MASP1 (Mannan-binding lectin serine protease 1), Homo sapiens

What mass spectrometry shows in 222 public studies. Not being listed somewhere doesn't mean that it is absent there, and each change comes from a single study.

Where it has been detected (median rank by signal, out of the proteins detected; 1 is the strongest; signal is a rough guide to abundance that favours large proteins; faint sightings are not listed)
- blood plasma  #180 of 370 (47 studies, middle half 170 to 210)
- blood serum  #200 of 400 (19 studies, middle half 180 to 210)
- exhaled breath condensate  #170 of 270 (1 study)
- surgical drain fluid  #440 of 1700 (1 study)
- cerebrospinal fluid  #370 of 920 (19 studies, middle half 320 to 430)
- synovial fluid  #280 of 490 (1 study)
- drain fluid  #540 of 1500 (1 study)
- follicular fluid  #460 of 980 (1 study)
- dermal interstitial fluid  #330 of 480 (1 study)
- mural thrombus  #770 of 1700 (1 study)
- aortic valve  #1100 of 3800 (1 study)
- carotid atherosclerotic plaque  #1400 of 4400 (1 study)
- amniotic fluid  #970 of 1700 (2 studies, 870 to 1100)
- foreskin fibroblasts  #2000 of 7200 (1 study)
- urine  #1100 of 2000 (3 studies, 970 to 1400)
- left ventricle myocardium  #1400 of 2800 (1 study)
- carotid artery  #1200 of 2200 (1 study)
- lymph node perfusate  #1000 of 1500 (1 study)
- dental pulp stem cells  #1800 of 4400 (1 study)
- thoracic aorta  #2300 of 6800 (1 study)
- cardiac microtissue  #1600 of 3300 (1 study)
- MRC-5 cells  #2300 of 5900 (1 study)
- HFFF-TERT fibroblasts  #2600 of 6900 (2 studies, 1900 to 3200)
- pleura  #2300 of 5500 (1 study)
- fibroblasts  #2700 of 7000 (2 studies, 2100 to 3200)
- ovary  #1500 of 2300 (1 study)
- hepatocytes  #2200 of 4600 (2 studies, 1800 to 2700)
- HFFF-TERT fibroblasts (Homo sapiens with Human betaherpesvirus 5)  #2600 of 6200 (1 study)
- HFFF2 cells  #3000 of 6700 (1 study)
- fibroblasts (Homo sapiens with Murine respirovirus)  #3200 of 7300 (1 study)
- HFFF-TERT fibroblasts (Homo sapiens with Vaccinia virus)  #3200 of 6900 (2 studies, 2800 to 3500)
- interventricular septum  #2800 of 5400 (1 study)
- MRC-5 cells (Homo sapiens with Simian adenovirus Y25 with Severe acute respiratory syndrome coronavirus 2)  #3000 of 5900 (1 study)
- skeletal muscle  #2900 of 5100 (1 study)
- CD4+CCR6+ T cells  #3000 of 5000 (1 study)
- heart left ventricle  #3500 of 6800 (2 studies, 3500 to 3600)
- liver metastasis  #3600 of 7000 (1 study)
- hepatic stellate cells  #3500 of 6400 (1 study)
- gingival fibroblasts (Homo sapiens with Human alphaherpesvirus 1)  #3100 of 5200 (1 study)
- liver  #3300 of 5600 (7 studies, 2300 to 3700)
- cardiac organoids  #3600 of 6600 (1 study)
- HFF-1 cells  #3800 of 7200 (2 studies, 3000 to 4500)
- HFFF-TERT fibroblasts (Homo sapiens with human cytomegalovirus)  #3400 of 5800 (1 study)
- dermal fibroblasts  #3500 of 6200 (4 studies, 1700 to 5600)
- placenta barrier model  #3800 of 7000 (1 study)
- left ventricle  #3700 of 6700 (2 studies, 3200 to 4300)
- cerebral organoids  #3800 of 6900 (2 studies, 2800 to 4900)
- breast  #4200 of 7300 (1 study)
- BJ-5ta cells  #4000 of 6400 (1 study)
- myocardium  #3900 of 6000 (1 study)
- Huh7 cells  #4600 of 7600 (5 studies, 4000 to 5100)
- peripheral blood leukemia cells  #3900 of 5600 (1 study)
- fibroblasts (Homo sapiens with Human betaherpesvirus 5)  #4400 of 6900 (1 study)
- metastatic pancreatic ductal adenocarcinoma tumor  #4500 of 7000 (1 study)
- iPSC-derived cardiomyocytes  #4400 of 6500 (1 study)
- Huh7 cells (Homo sapiens with Severe acute respiratory syndrome coronavirus 2)  #4800 of 7600 (1 study)
- mesangial cells  #4600 of 6800 (1 study)
- iPSC-derived cardiac cells  #4600 of 6800 (1 study)
- lentoid bodies  #5300 of 8700 (1 study)
- iPSC-derived neural cells  #5200 of 8300 (1 study)
- SK-MEL-28 cells  #6700 of 11000 (1 study)
- 1321N1 cells  #7100 of 11000 (1 study)

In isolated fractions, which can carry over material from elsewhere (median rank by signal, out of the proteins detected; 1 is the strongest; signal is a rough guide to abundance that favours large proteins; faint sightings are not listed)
- iPSC-derived cardiomyocytes, culture medium  #17 of 1500 (1 study)
- hemodialysis filter membrane eluate, eluate  #20 of 1000 (1 study)
- cerebral organoids, extracellular vesicles  #42 of 1300 (1 study)
- mesenchymal stromal cells, extracellular vesicles  #56 of 2200 (1 study)
- dental pulp stem cells, culture medium  #82 of 2300 (1 study)
- blood plasma, extracellular vesicles  #98 of 950 (5 studies, 40 to 200)
- cancer-associated fibroblasts, culture medium  #160 of 2300 (2 studies, 92 to 220)
- MDA-MB-231 cells, exosomes  #81 of 530 (1 study)
- stem cells from human exfoliated deciduous teeth, culture medium  #180 of 2100 (1 study)
- blood serum, depleted of abundant proteins  #130 of 800 (8 studies, middle half 110 to 160)
- HCT116 cells, extracellular vesicles  #110 of 630 (1 study)
- fibroblasts, culture medium  #120 of 620 (1 study)
- adipose-derived mesenchymal stromal cells, culture medium  #320 of 3700 (2 studies, 200 to 440)
- blood plasma, depleted of abundant proteins (Homo sapiens with Salmonella enterica)  #99 of 350 (1 study)
- bone marrow mesenchymal stromal cells, culture medium  #240 of 1900 (1 study)
- blood plasma, depleted of abundant proteins  #140 of 650 (22 studies, middle half 120 to 170)
- cerebrospinal fluid, extracellular vesicles  #200 of 1300 (1 study)
- dermal fibroblasts, culture medium  #230 of 1500 (2 studies, 130 to 330)
- endometrial stromal cells, culture medium  #170 of 620 (1 study)
- leukocyte- and platelet-rich fibrin, culture medium  #240 of 900 (1 study)
- ASC52telo cells, extracellular vesicles  #550 of 3700 (1 study)
- breast fibroblasts, extracellular vesicles  #430 of 1900 (1 study)
- brain microvascular endothelial cells, extracellular vesicles  #400 of 1500 (1 study)
- ascites, extracellular vesicles  #700 of 2900 (1 study)
- iPSC-derived astrocytes, culture medium  #750 of 3100 (1 study)
- fibroblasts, organelles  #1600 of 6700 (1 study)
- fibroblasts, organelles (Homo sapiens with Murine respirovirus)  #1700 of 6700 (1 study)

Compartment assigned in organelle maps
- nucleus (UniProt gives secreted)  NCI-H1975 cells

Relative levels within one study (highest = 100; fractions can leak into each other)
- foreskin fibroblasts 100, embryoid bodies 8, induced pluripotent stem cells 7
- foreskin fibroblasts 100, embryoid bodies 40, embryonic stem cells 35
- stromal vascular fraction 100, white adipose tissue 71, adipocytes 21
- cancer-associated fibroblasts culture medium 100, colorectal cancer cell lines culture medium 9, lung cancer cell lines culture medium 8, pancreatic cancer cell lines culture medium 7

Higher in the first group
- MIS-C fully recovered vs MIS-C acute stage [blood plasma of children]: 1.7-fold (n=8)
- subarachnoid hemorrhage vs control [cerebrospinal fluid from human patients]: 1.9-fold (n=4)
- non-peripartum cardiomyopathy vs healthy donors [left ventricular myocardium of adult women]: 1.5-fold (n=4)
- MG132 (from 2 h after infection) vs no MG132, in vaccinia virus infection at 12 h [human HFFF-TERT fibroblasts]: 1.8-fold (n=3)
- aneurysm tissue without thrombus vs control aorta [infrarenal abdominal aorta tissue from human adults]: 5.5-fold (n=5)
- day 60 vs day 5 of maturation, wild type [human iPSC-derived cardiomyocytes]: quantified only in WT day 60 flat (n=3)
- day 60 vs day 5 of maturation, cTnC D65A mutant [human iPSC-derived cardiomyocytes]: quantified only in D65A day 60 flat (n=3)
- activation for 18 h vs unstimulated [human Jurkat T cells]: 2.4-fold (n=3)
- crenolanib vs PDGFB [conditioned medium of human pancreatic stellate cells]: 2.7-fold (n=3)
- day 8 vs day 0 of neuronal induction, 2D culture [human ReNcell neural stem cells differentiated into neurons]: 1.7-fold (n=2)
- day 18 vs day 0 of neuronal induction, 2D culture [human ReNcell neural stem cells differentiated into neurons]: 1.7-fold (n=2)
- day 3 vs day 0 of neuronal induction, 3D culture [human ReNcell neural stem cells differentiated into neurons]: 3.2-fold (n=2)
- day 8 vs day 0 of neuronal induction, 3D culture [human ReNcell neural stem cells differentiated into neurons]: 3.2-fold (n=2)
- day 18 vs day 0 of neuronal induction, 3D culture [human ReNcell neural stem cells differentiated into neurons]: 3.3-fold (n=2)
- reconditioning with whole blood vs decellularized [tissue-engineered human veins]: 3.3-fold (n=15)
- aging vs control [human WI-38 fibroblast cells]: 2.2-fold

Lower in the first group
- 7 days storage vs immediate processing, citrate tube [large extracellular vesicles isolated from blood plasma of healthy adults]: quantified only in Citrate 0 d (n=3)
- COVID-19 patients vs healthy controls [high-abundance-protein-depleted serum from adult humans]: 1.4-fold (n=7)
- prototypic OROV BeAn infection vs mock [brain organoids derived from human induced pluripotent stem cells]: quantified only in Mock (n=3)
- triple-negative breast tumor vs matched adjacent non-tumor tissue [surgically resected breast tissue from patients with triple-negative breast cancer]: 3.2-fold (n=9)
- 0.1% blood spike-in vs no blood [cerebrospinal fluid from human donors]: 1.9-fold (n=4)
- HCMV infection (48 h) vs mock, in wild-type cells [human HFF-1 foreskin fibroblasts]: 2.6-fold (n=4)
- HCMV infection (72 h) vs mock, in wild-type cells [human HFF-1 foreskin fibroblasts]: 3.6-fold (n=4)
- vaccinia virus 6 h vs 18 h mock [human HFFF-TERT fibroblasts]: 1.3-fold (n=3)
- vaccinia virus 8 h vs 18 h mock [human HFFF-TERT fibroblasts]: 1.7-fold (n=3)
- vaccinia virus 12 h vs 18 h mock [human HFFF-TERT fibroblasts]: 2.4-fold (n=3)
- vaccinia virus 18 h vs 18 h mock [human HFFF-TERT fibroblasts]: 2.6-fold (n=3)
- MVA infection (4 h) vs mock-infected [human HFFF-TERT telomerase-immortalised foreskin fibroblasts]: 2.7-fold (n=2)
- MVA infection (8 h) vs mock-infected [human HFFF-TERT telomerase-immortalised foreskin fibroblasts]: 4.3-fold (n=2)
- MVA infection (12 h) vs mock-infected [human HFFF-TERT telomerase-immortalised foreskin fibroblasts]: 5.5-fold (n=2)
- MVA infection (18 h) vs mock-infected [human HFFF-TERT telomerase-immortalised foreskin fibroblasts]: 4.4-fold (n=2)
- MVA infection with cytosine arabinoside (18 h) vs mock-infected [human HFFF-TERT telomerase-immortalised foreskin fibroblasts]: 3.8-fold (n=2)
- MERS-CoV infection (24 h) vs mock [human Huh7 hepatoma cells]: 1.8-fold (n=3)
- 5 uM alpha-amanitin (24 h) vs DMSO control [secretome (conditioned medium) of human Huh-7 cells]: 2.4-fold (n=2)
- Inflachromene (5 days) vs untreated [proliferative early-passage human IMR90 lung fibroblasts]: quantified only in untreated (n=3)
- iPSC 201B7 vs parental dermal fibroblasts [human induced pluripotent stem cells 201B7 vs human dermal fibroblasts HDF1388 in culture]: quantified only in Fibroblasts (n=3)
- hepatocellular carcinoma tumor vs adjacent non-tumor tissue [liver tissue from patients with hepatocellular carcinoma]: 3.1-fold (n=124)
- palbociclib (7 days) vs DMSO [serum-free culture medium of human MDA-MB-231 breast cancer cells]: 1.8-fold (n=3)

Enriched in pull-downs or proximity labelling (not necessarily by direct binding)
- E273T envelope pull-down vs control pull-down [anti-FLAG pull-downs from human Huh7 cells expressing FLAG-tagged dengue virus envelope protein]: quantified only in Huh7 E273T (n=3)

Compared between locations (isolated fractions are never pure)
- primary adipocytes vs stromal vascular fraction [Homo sapiens]: 4.2-fold lower (n=7)
- anion exchange late peak vs protein extract [guanidine-HCl extracts of thoracic aortic aneurysm tissue from patients]: 2.8-fold higher (n=4)
- CAF secretome vs colorectal cancer cell secretome [Homo sapiens culture medium]: 7.2-fold higher (n=9)
- extracellular vesicles vs input CSF [Homo sapiens cerebrospinal fluid]: 2.6-fold higher (n=2, technical repeats)
- cerebrospinal fluid vs blood plasma, medulloblastoma patients [Homo sapiens extracellular vesicles]: 4-fold lower (n=3)
- fibroblasts vs iPSCs [Homo sapiens]: 13-fold higher (n=3)
- foreskin fibroblasts vs HS980 embryonic stem cells [Homo sapiens]: 2.9-fold higher (n=3)
- extracellular vesicle fraction vs soluble factor fraction [serum-free conditioned medium of human MRC5 lung fibroblasts]: 5.3-fold lower (n=5)
- synovial fluid vs blood plasma [Homo sapiens]: 1.8-fold lower (n=9)